**Isovaleryl-CoA dehydrogenase, mitochondrial (I79_021396) in Cricetulus griseus**

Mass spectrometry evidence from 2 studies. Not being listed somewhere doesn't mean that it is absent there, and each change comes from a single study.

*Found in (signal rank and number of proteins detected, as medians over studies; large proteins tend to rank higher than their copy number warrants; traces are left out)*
  CHO cells	rank 190 of 1100 (1 study)

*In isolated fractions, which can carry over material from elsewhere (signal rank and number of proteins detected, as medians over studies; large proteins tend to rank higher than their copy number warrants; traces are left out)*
  CHO cells, subcellular fractions pooled	rank 620 of 4600 (1 study)

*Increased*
  concentrated feed (hyperosmolality) vs control medium addition, day 8 [CHO DP-12 cells in fed-batch suspension culture, day 8]: 2.3x (n=4)